Phosphoproteome of long-term estrogen-deprived versus parental human MCF7 breast cancer cells

Long-term estrogen-deprived (LTED) MCF7 cells model breast cancer that has escaped aromatase inhibitor therapy, which works by starving tumours of estrogen. They were grown in estrogen-free medium with charcoal-stripped serum and compared with parental MCF7 cells grown with estradiol; phosphorylation sites were quantified in both.

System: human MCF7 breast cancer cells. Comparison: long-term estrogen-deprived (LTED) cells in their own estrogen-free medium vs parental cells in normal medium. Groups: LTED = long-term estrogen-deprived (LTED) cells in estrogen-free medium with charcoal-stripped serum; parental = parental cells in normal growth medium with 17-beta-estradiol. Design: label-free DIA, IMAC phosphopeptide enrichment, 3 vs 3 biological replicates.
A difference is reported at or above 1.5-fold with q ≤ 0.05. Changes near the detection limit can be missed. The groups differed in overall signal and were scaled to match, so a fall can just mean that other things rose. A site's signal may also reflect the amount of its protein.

Of 9550 phosphorylation sites compared, 76 were higher and 30 lower in “LTED” than in “parental”.

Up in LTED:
- SLC24A3 S308 – Sodium/potassium/calcium exchanger 3 [Q9HC58]; 88×, 3/3 agree, q=0.03
- SLC27A2 T577 – Long-chain fatty acid transport protein 2 [O14975]; 60×, 3/3 agree, q=0.02
- ARPP19 S104 – cAMP-regulated phosphoprotein 19 [P56211]; 35×, 3/3 agree, q=0.01
- TGFB1I1 S143 – Transforming growth factor beta-1-induced transcript 1 protein [O43294]; 23×, 3/3 agree, q=0.04
- TRPM7 S1477 – Transient receptor potential cation channel subfamily M member 7 [Q96QT4]; 22×, 3/3 agree, q=0.03
- MYO5A S1652 – Unconventional myosin-Va [Q9Y4I1]; 22×, 3/3 agree, q=0.01
- PPP1R13B S710 – Apoptosis-stimulating of p53 protein 1 [Q96KQ4]; 21×, 3/3 agree, q=0.03
- USP8 T692 – Ubiquitin carboxyl-terminal hydrolase 8 [P40818]; 18×, 3/3 agree, q=0.02
- TRPM7 S1504 – Transient receptor potential cation channel subfamily M member 7 [Q96QT4]; 18×, 3/3 agree, q=0.02
- DMXL2 S326 – DmX-like protein 2 [Q8TDJ6]; 17×, 3/3 agree, q=0.03
- TRPM7 S1404 – Transient receptor potential cation channel subfamily M member 7 [Q96QT4]; 17×, 3/3 agree, q=0.006
- FEZ1 S316 – Fasciculation and elongation protein zeta-1 [Q99689]; 17×, 3/3 agree, q=0.02
- TRPM7 S1476 – Transient receptor potential cation channel subfamily M member 7 [Q96QT4]; 16×, 3/3 agree, q=0.02
- USP8 S718 – Ubiquitin carboxyl-terminal hydrolase 8 [P40818]; 16×, 3/3 agree, q=0.006
- USP8 T577 – Ubiquitin carboxyl-terminal hydrolase 8 [P40818]; 16×, 3/3 agree, q=0.006
- LYSMD2 S24 – LysM and putative peptidoglycan-binding domain-containing protein 2 [Q8IV50]; 15×, 3/3 agree, q=0.008
- LEO1 S66 – RNA polymerase-associated protein LEO1 [Q8WVC0]; 14×, 3/3 agree, q=0.006
- NDRG2 T330 and/or S332 – Protein NDRG2 [Q9UN36]; 14×, 3/3 agree, q=0.03
- DMXL2 S473 – DmX-like protein 2 [Q8TDJ6]; 14×, 3/3 agree, q=0.01
- EXOC8 S19 – Exocyst complex component 8 [Q8IYI6]; 13×, 3/3 agree, q=0.02
- ARPP19 S23 – cAMP-regulated phosphoprotein 19 [P56211]; 12×, 3/3 agree, q=0.006
- PREX1 S1195 – Phosphatidylinositol 3,4,5-trisphosphate-dependent Rac exchanger 1 protein [Q8TCU6]; 12×, 3/3 agree, q=0.04
- MAPK6 S665 – Mitogen-activated protein kinase 6 [Q16659]; 12×, 3/3 agree, q=0.03
- USP8 S392 – Ubiquitin carboxyl-terminal hydrolase 8 [P40818]; 12×, 3/3 agree, q=0.02
- PDS5B Y1187 – Sister chromatid cohesion protein PDS5 homolog B [Q9NTI5]; 11×, 3/3 agree, q=0.03
- KIF1A S1337 – Kinesin-like protein KIF1A [Q12756]; 11×, 3/3 agree, q=0.03
- SH3BP4 S279 – SH3 domain-binding protein 4 [Q9P0V3]; 11×, 3/3 agree, q=0.01
- ARFGEF3 S1066 – Brefeldin A-inhibited guanine nucleotide-exchange protein 3 [Q5TH69]; 10×, 3/3 agree, q=0.03
- BICDL2 S36 – BICD family-like cargo adapter 2 [A1A5D9]; 9.7×, 3/3 agree, q=0.05
- MAPK6 S189 – Mitogen-activated protein kinase 6 [Q16659]; 9.4×, 3/3 agree, q=0.03
- GDAP1 S11 – Ganglioside-induced differentiation-associated protein 1 [Q8TB36]; 9×, 3/3 agree, q=0.03
- ZNF185 S465 – Zinc finger protein 185 [O15231]; 8.6×, 3/3 agree, q=0.03
- EPB41L2 S39 – Band 4.1-like protein 2 [O43491]; 8.3×, 3/3 agree, q=0.01
- DMXL2 S1400 – DmX-like protein 2 [Q8TDJ6]; 8.3×, 3/3 agree, q=0.03
- DCLK1 S2 – Serine/threonine-protein kinase DCLK1 [O15075]; 8×, 3/3 agree, q=0.04
- SDK1 S2097 – Protein sidekick-1 [Q7Z5N4]; 7.8×, 3/3 agree, q=0.04
- ZNF185 S64 – Zinc finger protein 185 [O15231]; 7.6×, 3/3 agree, q=0.04
- ABCC5 S505 – ATP-binding cassette sub-family C member 5 [O15440]; 7.2×, 3/3 agree, q=0.03
- MAPRE3 S162 – Microtubule-associated protein RP/EB family member 3 [Q9UPY8]; 7.2×, 2/2 agree, q=0.03
- SYTL2 S562 – Synaptotagmin-like protein 2 [Q9HCH5]; 7.1×, 3/3 agree, q=0.02
- FAM110B S301 – Protein FAM110B [Q8TC76]; 7.1×, 3/3 agree, q=0.03
- SORBS3 S395 – Vinexin [O60504]; 7×, 3/3 agree, q=0.03
- ACACA S80 – Acetyl-CoA carboxylase 1 [Q13085]; 6.8×, 3/3 agree, q=0.02
- FLNA S2152 – Filamin-A [P21333]; 6.7×, 3/3 agree, q=0.04
- GLCCI1 S303 – Glucocorticoid-induced transcript 1 protein [Q86VQ1]; 6.4×, 3/3 agree, q=0.02
- ACACA S488 – Acetyl-CoA carboxylase 1 [Q13085]; 6.4×, 3/3 agree, q=0.04
- ACACA S25 – Acetyl-CoA carboxylase 1 [Q13085]; 6.3×, 3/3 agree, q=0.03
- KIF23 S814 – Kinesin-like protein KIF23 [Q02241]; 6.3×, 3/3 agree, q=0.04
- EMD S171 – Emerin [P50402]; 6.3×, 3/3 agree, q=0.02
- PREX1 S1200 – Phosphatidylinositol 3,4,5-trisphosphate-dependent Rac exchanger 1 protein [Q8TCU6]; 6.1×, 3/3 agree, q=0.01
- PCDH7 S989 – Protocadherin-7 [O60245]; 6.1×, 3/3 agree, q=0.03
- STRIP2 S354 – Striatin-interacting protein 2 [Q9ULQ0]; 5.9×, 3/3 agree, q=0.03
- HECTD1 S1772 – E3 ubiquitin-protein ligase HECTD1 [Q9ULT8]; 5.6×, 3/3 agree, q=0.03
- SORBS3 S530 – Vinexin [O60504]; 5.6×, 3/3 agree, q=0.01
- WDR37 S30 – WD repeat-containing protein 37 [Q9Y2I8]; 5.4×, 2/2 agree, q=0.04
- ARHGAP35 S1150 – Rho GTPase-activating protein 35 [Q9NRY4]; 5.1×, 3/3 agree, q=0.03
- SYTL2 S511 – Synaptotagmin-like protein 2 [Q9HCH5]; 5.1×, 3/3 agree, q=0.02
- SNX1 S188 – Sorting nexin-1 [Q13596]; 5×, 3/3 agree, q=0.03
- NDRG1 S2 – Protein NDRG1 [Q92597]; 4.8×, 3/3 agree, q=0.04
- STMN1 S46 – Stathmin [P16949]; 4.8×, 3/3 agree, q=0.02
- SCD S198 – Stearoyl-CoA desaturase [O00767]; 4.7×, 3/3 agree, q=0.02
- STMN1 S16 – Stathmin [P16949]; 4.6×, 3/3 agree, q=0.03
- ERF S185 – ETS domain-containing transcription factor ERF [P50548]; 4.4×, 3/3 agree, q=0.04
- SHANK2 S960 – SH3 and multiple ankyrin repeat domains protein 2 [Q9UPX8]; 4.4×, 3/3 agree, q=0.03
- PCIF1 S116 – mRNA (2'-O-methyladenosine-N(6)-)-methyltransferase [Q9H4Z3]; 4.3×, 3/3 agree, q=0.04
- MAP3K5 S1033 – Mitogen-activated protein kinase kinase kinase 5 [Q99683]; 4.3×, 3/3 agree, q=0.04
- HEATR5A S1647 – HEAT repeat-containing protein 5A [Q86XA9]; 4.1×, 3/3 agree, q=0.04
- WARS1 S467 – Tryptophan--tRNA ligase, cytoplasmic [P23381]; 4.1×, 3/3 agree, q=0.05
- PRRT3 S815 – Proline-rich transmembrane protein 3 [Q5FWE3]; 3.9×, 3/3 agree, q=0.04
- MARCKS S101 – Myristoylated alanine-rich C-kinase substrate [P29966]; 3.9×, 3/3 agree, q=0.04
- TSC22D4 S279 – TSC22 domain family protein 4 [Q9Y3Q8]; 3.8×, 3/3 agree, q=0.04
- MACF1 S3927 – Microtubule-actin cross-linking factor 1, isoforms 1/2/3/4/5 [Q9UPN3]; 3.6×, 3/3 agree, q=0.04
- LEO1 S658 – RNA polymerase-associated protein LEO1 [Q8WVC0]; 3.6×, 3/3 agree, q=0.03
- SH3KBP1 S230 – SH3 domain-containing kinase-binding protein 1 [Q96B97]; 3.5×, 3/3 agree, q=0.05
- SLC9A1 S693 – Sodium/hydrogen exchanger 1 [P19634]; 3.3×, 3/3 agree, q=0.05
- SYTL2 S535 – Synaptotagmin-like protein 2 [Q9HCH5]; 3×, 3/3 agree, q=0.03

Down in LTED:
- SP3 Y657 – Transcription factor Sp3 [Q02447]; 1500×, 2/2 agree, q=0.006
- TCEA3 S115 – Transcription elongation factor A protein 3 [O75764]; 31×, 3/3 agree, q=0.006
- TFRC S34 – Transferrin receptor protein 1 [P02786]; 31×, 3/3 agree, q=0.008
- ZHX2 S719 – Zinc fingers and homeoboxes protein 2 [Q9Y6X8]; 13×, 3/3 agree, q=0.02
- EIF2AK2 S83 – Interferon-induced, double-stranded RNA-activated protein kinase [P19525]; 11×, 3/3 agree, q=0.02
- C2CD5 S260 – C2 domain-containing protein 5 [Q86YS7]; 11×, 3/3 agree, q=0.01
- SLC15A4 S4 – Solute carrier family 15 member 4 [Q8N697]; 11×, 2/2 agree, q=0.04
- DHX29 S200 – ATP-dependent RNA helicase DHX29 [Q7Z478]; 10×, 2/2 agree, q=0.03
- LARP4 S583 – La-related protein 4 [Q71RC2]; 9.8×, 3/3 agree, q=0.03
- RHPN2 S642 – Rhophilin-2 [Q8IUC4]; 9.7×, 2/2 agree, q=0.03
- RPL17 S142 – Large ribosomal subunit protein uL22 [P18621]; 8.6×, 3/3 agree, q=0.04
- DTX3L S9 – E3 ubiquitin-protein ligase DTX3L [Q8TDB6]; 8.4×, 3/3 agree, q=0.02
- SPIRE1 S678 – Protein spire homolog 1 [Q08AE8]; 8.4×, 3/3 agree, q=0.04
- KIAA1217 S1568 – Sickle tail protein homolog [Q5T5P2]; 7.1×, 3/3 agree, q=0.03
- RTKN S543 – Rhotekin [Q9BST9]; 6.9×, 3/3 agree, q=0.01
- JMY S115 – Junction-mediating and -regulatory protein [Q8N9B5]; 6.7×, 3/3 agree, q=0.04
- KIAA1217 T470 – Sickle tail protein homolog [Q5T5P2]; 6.6×, 3/3 agree, q=0.02
- RSBN1L S536 – Lysine-specific demethylase RSBN1L [Q6PCB5]; 6.5×, 3/3 agree, q=0.04
- ZNF106 S1025 and/or S1026 – Zinc finger protein 106 [Q9H2Y7]; 6.4×, 2/2 agree, q=0.04
- TEAD2 S260 – Transcriptional enhancer factor TEF-4 [Q15562]; 5.4×, 2/2 agree, q=0.04
- RIN1 S351 – Ras and Rab interactor 1 [Q13671]; 5.1×, 3/3 agree, q=0.04
- JPT2 S30 – Jupiter microtubule associated homolog 2 [Q9H910]; 5×, 3/3 agree, q=0.05
- RMI1 S292 – RecQ-mediated genome instability protein 1 [Q9H9A7]; 4.7×, 3/3 agree, q=0.04
- LAD1 S423 – Ladinin-1 [O00515]; 4.6×, 3/3 agree, q=0.03
- CDC42EP1 S77 – Cdc42 effector protein 1 [Q00587]; 4.6×, 3/3 agree, q=0.04
- NOLC1 S397 – Nucleolar and coiled-body phosphoprotein 1 [Q14978]; 4.5×, 3/3 agree, q=0.02
- PALLD S1101 and/or S1104 – Palladin [Q8WX93]; 4.2×, 3/3 agree, q=0.04
- NOLC1 S508 – Nucleolar and coiled-body phosphoprotein 1 [Q14978]; 4.1×, 3/3 agree, q=0.04
- TNKS1BP1 S178 – 182 kDa tankyrase-1-binding protein [Q9C0C2]; 3.3×, 3/3 agree, q=0.04
- MYBBP1A S1290 – Myb-binding protein 1A [Q9BQG0]; 3.2×, 3/3 agree, q=0.04

Many of the sites that rise, including those on USP8, MYO5A, SLC27A2, ARPP19, DMXL2 and LYSMD2, belong to proteins that are themselves more abundant in LTED cells, so the phosphosite change largely mirrors expression. Reduced phosphorylation of interferon-linked EIF2AK2 fits the lower interferon-response proteins seen in these cells.